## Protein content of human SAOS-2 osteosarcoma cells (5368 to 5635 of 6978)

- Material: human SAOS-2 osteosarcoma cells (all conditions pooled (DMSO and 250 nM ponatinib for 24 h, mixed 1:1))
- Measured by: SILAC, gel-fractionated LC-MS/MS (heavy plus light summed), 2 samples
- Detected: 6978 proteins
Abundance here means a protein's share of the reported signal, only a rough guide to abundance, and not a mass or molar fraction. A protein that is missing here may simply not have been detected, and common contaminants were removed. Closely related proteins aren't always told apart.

Rank	Gene	Protein	Share (ppm)	Found in
5368	SIRT6	NAD-dependent protein deacylase sirtuin-6	5.2	1/2
5369	MALSU1	Mitochondrial assembly of ribosomal large subunit protein 1	5.2	2/2
5370	COQ9	Ubiquinone biosynthesis protein COQ9, mitochondrial	5.2	2/2
5371	BET1L	BET1-like protein	5.2	2/2
5372	TFDP1	Transcription factor Dp-1	5.2	2/2
5373	PLD2	Phospholipase D2	5.2	2/2
5374	ERCC6L	DNA excision repair protein ERCC-6-like	5.2	2/2
5375	DOP1A	Protein DOP1A	5.2	2/2
5376	NBEA	Neurobeachin	5.2	2/2
5377	SALL3	Sal-like protein 3	5.2	2/2
5378	GPR108	Protein GPR108	5.2	2/2
5379	SIK3	Serine/threonine-protein kinase SIK3	5.2	2/2
5380	PLPP3	Phospholipid phosphatase 3	5.1	2/2
5381	SLC30A1	Proton-coupled zinc antiporter SLC30A1	5.1	2/2
5382	AP2A2	AP-2 complex subunit alpha-2	5.1	2/2
5383	ULK1	Serine/threonine-protein kinase ULK1	5.1	2/2
5384	REEP3	Receptor expression-enhancing protein 3	5.1	2/2
5385	MZT2B	Mitotic-spindle organizing protein 2B	5.1	2/2
5386	SUPT4H1	Transcription elongation factor SPT4	5.1	2/2
5387	MTERF3	Transcription termination factor 3, mitochondrial	5.1	2/2
5388	NHSL1	NHS-like protein 1	5.1	2/2
5389	DVL3	Segment polarity protein dishevelled homolog DVL-3	5.1	2/2
5390	TIMM8B	Mitochondrial import inner membrane translocase subunit Tim8 B	5.1	1/2
5391	VGLL4	Transcription cofactor vestigial-like protein 4	5.1	2/2
5392	ANKRD27	Ankyrin repeat domain-containing protein 27	5.1	2/2
5393	ERBB2	Receptor tyrosine-protein kinase erbB-2	5.1	2/2
5394	PRKD3	Serine/threonine-protein kinase D3	5.1	2/2
5395	PRKG1	cGMP-dependent protein kinase 1	5.1	2/2
5396	MRPS12	Small ribosomal subunit protein uS12m	5.1	2/2
5397	S100A3	Protein S100-A3	5.1	2/2
5398	AMIGO2	Amphoterin-induced protein 2	5.1	2/2
5399	PFKFB4	6-phosphofructo-2-kinase/fructose-2,6-bisphosphatase 4	5.1	2/2
5400	RIC8A	Chaperone Ric-8A	5.1	2/2
5401	B4GAT1	Beta-1,4-glucuronyltransferase 1	5	2/2
5402	FZD1	Frizzled-1	5	2/2
5403	RAB4A	Ras-related protein Rab-4A	5	2/2
5404	BMP2K	BMP-2-inducible protein kinase	5	2/2
5405	P2RX4	P2X purinoceptor 4	5	2/2
5406	MAD2L2	Mitotic spindle assembly checkpoint protein MAD2B	5	2/2
5407	DAB2IP	Disabled homolog 2-interacting protein	5	2/2
5408	EDRF1	Erythroid differentiation-related factor 1	5	2/2
5409	TRMT61B	tRNA (adenine(58)-N(1))-methyltransferase, mitochondrial	5	2/2
5410	RBL2	Retinoblastoma-like protein 2	5	2/2
5411	SUFU	Suppressor of fused homolog	5	2/2
5412	RANGRF	Ran guanine nucleotide release factor	5	2/2
5413	UBIAD1	UbiA prenyltransferase domain-containing protein 1	5	2/2
5414	ANTXR2	Anthrax toxin receptor 2	5	2/2
5415	PTPMT1	Phosphatidylglycerophosphatase and protein-tyrosine phosphatase 1	5	2/2
5416	VPS33B	Vacuolar protein sorting-associated protein 33B	5	2/2
5417	ZNF579	Zinc finger protein 579	5	2/2
5418	MYO19	Unconventional myosin-XIX	5	2/2
5419	ZKSCAN8	Zinc finger protein with KRAB and SCAN domains 8	5	2/2
5420	ID3	DNA-binding protein inhibitor ID-3	5	2/2
5421	ACOX1	Peroxisomal acyl-coenzyme A oxidase 1	5	2/2
5422	GZF1	GDNF-inducible zinc finger protein 1	5	2/2
5423	ZDHHC20	Palmitoyltransferase ZDHHC20	5	2/2
5424	ZC3H13	Zinc finger CCCH domain-containing protein 13	5	2/2
5425	KLF16	Krueppel-like factor 16	5	2/2
5426	PTOV1	Prostate tumor-overexpressed gene 1 protein	5	2/2
5427	TRIT1	tRNA dimethylallyltransferase	5	2/2
5428	AGAP1	Arf-GAP with GTPase, ANK repeat and PH domain-containing protein 1	5	2/2
5429	DIS3L	DIS3-like exonuclease 1	5	2/2
5430	ANKIB1	Ankyrin repeat and IBR domain-containing protein 1	5	2/2
5431	TMPPE	Transmembrane protein with metallophosphoesterase domain	5	2/2
5432	TXNL4B	Thioredoxin-like protein 4B	5	2/2
5433	RANBP10	Ran-binding protein 10	4.9	2/2
5434	CCDC25	Coiled-coil domain-containing protein 25	4.9	2/2
5435	DGKE	Diacylglycerol kinase epsilon	4.9	2/2
5436	GRN	Progranulin	4.9	2/2
5437	MTRR	Methionine synthase reductase	4.9	2/2
5438	TEAD3	Transcriptional enhancer factor TEF-5	4.9	2/2
5439	RNASEH1	Ribonuclease H1	4.9	2/2
5440	COA7	Cytochrome c oxidase assembly factor 7	4.9	2/2
5441	MAP7D1	MAP7 domain-containing protein 1	4.9	1/2
5442	AGFG2	Arf-GAP domain and FG repeat-containing protein 2	4.9	2/2
5443	PIK3C2B	Phosphatidylinositol 4-phosphate 3-kinase C2 domain-containing subunit beta	4.9	2/2
5444	VARS2	Valine--tRNA ligase, mitochondrial	4.9	2/2
5445	SERBP1	SERPINE1 mRNA-binding protein 1	4.9	2/2
5446	RCL1	RNA 3'-terminal phosphate cyclase-like protein	4.9	2/2
5447	PPFIA3	Liprin-alpha-3	4.9	2/2
5448	BLOC1S3	Biogenesis of lysosome-related organelles complex 1 subunit 3	4.9	2/2
5449	MED13	Mediator of RNA polymerase II transcription subunit 13	4.9	2/2
5450	GDE1	Glycerophosphodiester phosphodiesterase 1	4.9	2/2
5451	OXNAD1	Oxidoreductase NAD-binding domain-containing protein 1	4.9	2/2
5452	TRAPPC10	Trafficking protein particle complex subunit 10	4.9	2/2
5453	SGCB	Beta-sarcoglycan	4.8	2/2
5454	MAP3K3	Mitogen-activated protein kinase kinase kinase 3	4.8	2/2
5455	WDR83	WD repeat domain-containing protein 83	4.8	2/2
5456	TUSC2	Tumor suppressor candidate 2	4.8	2/2
5457	PLCD1	1-phosphatidylinositol 4,5-bisphosphate phosphodiesterase delta-1	4.8	2/2
5458	TMUB2	Transmembrane and ubiquitin-like domain-containing protein 2	4.8	2/2
5459	UVRAG	UV radiation resistance-associated gene protein	4.8	2/2
5460	VAMP4	Vesicle-associated membrane protein 4	4.8	2/2
5461	SCOC	Short coiled-coil protein	4.8	2/2
5462	SMURF1	E3 ubiquitin-protein ligase SMURF1	4.8	1/2
5463	DLX5	Homeobox protein DLX-5	4.8	2/2
5464	LYSMD2	LysM and putative peptidoglycan-binding domain-containing protein 2	4.8	2/2
5465	SLC4A2	Anion exchange protein 2	4.8	2/2
5466	TPST1	Protein-tyrosine sulfotransferase 1	4.8	2/2
5467	BTD	Biotinidase	4.8	2/2
5468	CASC3	Protein CASC3	4.8	2/2
5469	DYSF	Dysferlin	4.8	2/2
5470	TWSG1	Twisted gastrulation protein homolog 1	4.8	2/2
5471	URI1	Unconventional prefoldin RPB5 interactor 1	4.8	2/2
5472	GPRASP2	G-protein coupled receptor-associated sorting protein 2	4.8	2/2
5473	MLYCD	Malonyl-CoA decarboxylase, mitochondrial	4.8	2/2
5474	ABRAXAS1	BRCA1-A complex subunit Abraxas 1	4.8	2/2
5475	KIF21B	Kinesin-like protein KIF21B	4.7	2/2
5476	CLK2	Dual specificity protein kinase CLK2	4.7	2/2
5477	CYP2U1	Cytochrome P450 2U1	4.7	2/2
5478	FAM20B	Glycosaminoglycan xylosylkinase	4.7	2/2
5479	PLEKHF1	Pleckstrin homology domain-containing family F member 1	4.7	2/2
5480	GNB1L	Guanine nucleotide-binding protein subunit beta-like protein 1	4.7	2/2
5481	TENT4B	Terminal nucleotidyltransferase 4B	4.7	2/2
5482	CPM	Carboxypeptidase M	4.7	2/2
5483	STK25	Serine/threonine-protein kinase 25	4.7	2/2
5484	WDR20	WD repeat-containing protein 20	4.7	2/2
5485	TENT5A	Terminal nucleotidyltransferase 5A	4.7	2/2
5486	ABCB10	ATP-binding cassette sub-family B member 10, mitochondrial	4.7	2/2
5487	KDELR3	ER lumen protein-retaining receptor 3	4.7	2/2
5488	SERINC3	Serine incorporator 3	4.7	2/2
5489	MBNL2	Muscleblind-like protein 2	4.7	2/2
5490	PTPRK	Receptor-type tyrosine-protein phosphatase kappa	4.6	2/2
5491	CCDC88A	Girdin	4.6	2/2
5492	BRAF	Serine/threonine-protein kinase B-raf	4.6	2/2
5493	SPHK2	Sphingosine kinase 2	4.6	2/2
5494	SESN2	Sestrin-2	4.6	2/2
5495	TTC7A	Tetratricopeptide repeat protein 7A	4.6	2/2
5496	MAX	Protein max	4.6	2/2
5497	ERI1	3'-5' exoribonuclease 1	4.6	2/2
5498	REX1BD	Required for excision 1-B domain-containing protein	4.6	2/2
5499	ARNT	Aryl hydrocarbon receptor nuclear translocator	4.6	2/2
5500	YPEL5	Protein yippee-like 5	4.6	2/2
5501	BORCS7	BLOC-1-related complex subunit 7	4.6	2/2
5502	ZBTB7A	Zinc finger and BTB domain-containing protein 7A	4.6	2/2
5503	TFB1M	Dimethyladenosine transferase 1, mitochondrial	4.6	2/2
5504	AMZ2	Archaemetzincin-2	4.6	2/2
5505	MSL1	Male-specific lethal 1 homolog	4.6	2/2
5506	GTF2H3	General transcription factor IIH subunit 3	4.6	2/2
5507	RNPC3	RNA-binding region-containing protein 3	4.6	2/2
5508	RSRC2	Arginine/serine-rich coiled-coil protein 2	4.6	2/2
5509	SRFBP1	Serum response factor-binding protein 1	4.6	2/2
5510	KDSR	3-ketodihydrosphingosine reductase	4.6	2/2
5511	FNDC3A	Fibronectin type-III domain-containing protein 3A	4.6	2/2
5512	CMIP	C-Maf-inducing protein	4.6	2/2
5513	ROBO1	Roundabout homolog 1	4.5	2/2
5514	CREBBP	CREB-binding protein	4.5	2/2
5515	CENPQ	Centromere protein Q	4.5	2/2
5516	ISY1	Pre-mRNA-splicing factor ISY1 homolog	4.5	2/2
5517	NKX2-1/NKX2-4	Homeobox protein Nkx-2.1	4.5	2/2
5518	HELZ2	3'-5' exoribonuclease HELZ2	4.5	2/2
5519	ITPR1	Inositol 1,4,5-trisphosphate-gated calcium channel ITPR1	4.5	2/2
5520	FKRP	Ribitol 5-phosphate transferase FKRP	4.5	2/2
5521	ATG101	Autophagy-related protein 101	4.5	2/2
5522	SUMF1	Formylglycine-generating enzyme	4.5	2/2
5523	TMEM184C	Transmembrane protein 184C	4.5	2/2
5524	SLC35D1	Nucleotide sugar transporter SLC35D1	4.5	2/2
5525	FHIP2B	FHF complex subunit HOOK-interacting protein 2B	4.5	2/2
5526	ANGEL2	Protein angel homolog 2	4.5	2/2
5527	EPHB4	Ephrin type-B receptor 4	4.5	2/2
5528	GALT	Galactose-1-phosphate uridylyltransferase	4.5	2/2
5529	RBKS	Ribokinase	4.5	2/2
5530	CUTC	Copper homeostasis protein cutC homolog	4.5	2/2
5531	CLN3	Battenin	4.5	2/2
5532	SLC25A38	Mitochondrial glycine transporter	4.5	2/2
5533	ENDOD1	Endonuclease domain-containing 1 protein	4.5	2/2
5534	PTPRM	Receptor-type tyrosine-protein phosphatase mu	4.5	2/2
5535	PAK1IP1	p21-activated protein kinase-interacting protein 1	4.5	2/2
5536	MGRN1	E3 ubiquitin-protein ligase MGRN1	4.5	2/2
5537	SELENOK	Selenoprotein K	4.5	2/2
5538	C2orf69	Mitochondrial protein C2orf69	4.5	2/2
5539	TRIR	Telomerase RNA component interacting RNase	4.5	2/2
5540	MED10	Mediator of RNA polymerase II transcription subunit 10	4.5	2/2
5541	MARK1	Serine/threonine-protein kinase MARK1	4.5	2/2
5542	PUSL1	tRNA pseudouridine synthase-like 1	4.5	2/2
5543	TST	Thiosulfate sulfurtransferase	4.5	2/2
5544	LPCAT4	Lysophospholipid acyltransferase LPCAT4	4.5	2/2
5545	NIPA1	Magnesium transporter NIPA1	4.4	2/2
5546	ARID4A	AT-rich interactive domain-containing protein 4A	4.4	2/2
5547	KBTBD4	Kelch repeat and BTB domain-containing protein 4	4.4	2/2
5548	ARSA	Arylsulfatase A	4.4	2/2
5549	POLK	DNA polymerase kappa	4.4	2/2
5550	BRK1	Protein BRICK1	4.4	2/2
5551	AIRIM	AFG2-interacting ribosome maturation factor	4.4	2/2
5552	DDX28	Probable ATP-dependent RNA helicase DDX28	4.4	2/2
5553	GHDC	GH3 domain-containing protein	4.4	2/2
5554	TMEM63A	Mechanosensitive cation channel TMEM63A	4.4	2/2
5555	UBE2L6	Ubiquitin/ISG15-conjugating enzyme E2 L6	4.4	2/2
5556	ALG12	Dol-P-Man:Man(7)GlcNAc(2)-PP-Dol alpha-1,6-mannosyltransferase	4.4	2/2
5557	PTPRA	Receptor-type tyrosine-protein phosphatase alpha	4.4	2/2
5558	RAPGEF6	Rap guanine nucleotide exchange factor 6	4.4	2/2
5559	BLOC1S6	Biogenesis of lysosome-related organelles complex 1 subunit 6	4.4	2/2
5560	PKMYT1	Membrane-associated tyrosine- and threonine-specific cdc2-inhibitory kinase	4.4	2/2
5561	ZNF277	Zinc finger protein 277	4.4	2/2
5562	POLR1F	DNA-directed RNA polymerase I subunit RPA43	4.4	2/2
5563	RALGAPA2	Ral GTPase-activating protein subunit alpha-2	4.4	2/2
5564	FCHSD1	F-BAR and double SH3 domains protein 1	4.4	2/2
5565	SEMA3B	Semaphorin-3B	4.4	2/2
5566	UNC45A	Protein unc-45 homolog A	4.4	2/2
5567	RBM23	Probable RNA-binding protein 23	4.4	2/2
5568	CETN3	Centrin-3	4.4	2/2
5569	MED11	Mediator of RNA polymerase II transcription subunit 11	4.3	2/2
5570	DDX55	ATP-dependent RNA helicase DDX55	4.3	2/2
5571	G8JLL3		4.3	2/2
5572	DSG2	Desmoglein-2	4.3	2/2
5573	FBXO22	F-box only protein 22	4.3	2/2
5574	RAB4B	Ras-related protein Rab-4B	4.3	2/2
5575	NVL	Nuclear valosin-containing protein-like	4.3	2/2
5576	NSMCE3	Non-structural maintenance of chromosomes element 3 homolog	4.3	2/2
5577	KCTD9	BTB/POZ domain-containing protein KCTD9	4.3	2/2
5578	TUBGCP5	Gamma-tubulin complex component 5	4.3	2/2
5579	LDB1	LIM domain-binding protein 1	4.3	2/2
5580	LACC1	Purine nucleoside phosphorylase LACC1	4.3	2/2
5581	DTNA	Dystrobrevin alpha	4.3	2/2
5582	EPB41L5	Band 4.1-like protein 5	4.3	2/2
5583	LYRM2	LYR motif-containing protein 2	4.3	2/2
5584	DERPC	Decreased expression in renal and prostate cancer protein	4.3	2/2
5585	PHF23	PHD finger protein 23	4.3	2/2
5586	THAP11	THAP domain-containing protein 11	4.3	2/2
5587	NSMCE4A	Non-structural maintenance of chromosomes element 4 homolog A	4.3	2/2
5588	KDM1B	Lysine-specific histone demethylase 2	4.2	2/2
5589	MOXD1	DBH-like monooxygenase protein 1	4.2	2/2
5590	MANBA	Beta-mannosidase	4.2	2/2
5591	FADS3	Fatty acid desaturase 3	4.2	2/2
5592	TMEM120A	Transmembrane protein 120A	4.2	2/2
5593	PIAS1	E3 SUMO-protein ligase PIAS1	4.2	2/2
5594	MED31	Mediator of RNA polymerase II transcription subunit 31	4.2	2/2
5595	PHAF1	Phagosome assembly factor 1	4.2	2/2
5596	RBIS	Ribosomal biogenesis factor	4.2	2/2
5597	LCMT2	tRNA wybutosine-synthesizing protein 4	4.2	2/2
5598	TMEM237	Transmembrane protein 237	4.2	2/2
5599	NOP16	Nucleolar protein 16	4.2	2/2
5600	SLC25A30	Kidney mitochondrial carrier protein 1	4.2	2/2
5601	ZHX3	Zinc fingers and homeoboxes protein 3	4.2	2/2
5602	MGAT5	Alpha-1,6-mannosylglycoprotein 6-beta-N-acetylglucosaminyltransferase A	4.2	2/2
5603	SPIRE1	Protein spire homolog 1	4.2	2/2
5604	MED8	Mediator of RNA polymerase II transcription subunit 8	4.2	2/2
5605	RMI1	RecQ-mediated genome instability protein 1	4.2	2/2
5606	WDTC1	WD and tetratricopeptide repeats protein 1	4.2	2/2
5607	GTPBP3	5-taurinomethyluridine-[tRNA] synthase subunit GTPB3, mitochondrial	4.2	2/2
5608	COA1	Cytochrome c oxidase assembly factor 1 homolog	4.2	2/2
5609	ZFC3H1	Zinc finger C3H1 domain-containing protein	4.2	2/2
5610	SS18L1	Calcium-responsive transactivator	4.2	2/2
5611	SCAMP2	Secretory carrier-associated membrane protein 2	4.2	2/2
5612	MAP2K6	Dual specificity mitogen-activated protein kinase kinase 6	4.2	2/2
5613	ZNF143	Zinc finger protein 143	4.2	2/2
5614	TAF1C	TATA box-binding protein-associated factor RNA polymerase I subunit C	4.2	2/2
5615	UCK1	Uridine-cytidine kinase 1	4.2	2/2
5616	RTN4	Reticulon-4	4.2	2/2
5617	SRC	Proto-oncogene tyrosine-protein kinase Src	4.2	2/2
5618	RCN3	Reticulocalbin-3	4.1	2/2
5619	CCDC32	Coiled-coil domain-containing protein 32	4.1	2/2
5620	GPAT3	Glycerol-3-phosphate acyltransferase 3	4.1	2/2
5621	RGS10	Regulator of G-protein signaling 10	4.1	2/2
5622	DGKZ	Diacylglycerol kinase zeta	4.1	2/2
5623	MCL1	Induced myeloid leukemia cell differentiation protein Mcl-1	4.1	2/2
5624	PHLDA3	Pleckstrin homology-like domain family A member 3	4.1	2/2
5625	FARS2	Phenylalanine--tRNA ligase, mitochondrial	4.1	2/2
5626	GPATCH8	G patch domain-containing protein 8	4.1	2/2
5627	RIC1	Guanine nucleotide exchange factor subunit RIC1	4.1	2/2
5628	CD274	Programmed cell death 1 ligand 1	4.1	2/2
5629	SLC30A5	Proton-coupled zinc antiporter SLC30A5	4.1	2/2
5630	MCOLN1	Mucolipin-1	4.1	2/2
5631	NOS2	Nitric oxide synthase, inducible	4.1	2/2
5632	CERS5	Ceramide synthase 5	4.1	2/2
5633	KIN	DNA/RNA-binding protein KIN17	4.1	2/2
5634	RIN2	Ras and Rab interactor 2	4.1	2/2
5635	RPL7L1	Ribosomal protein uL30-like	4.1	2/2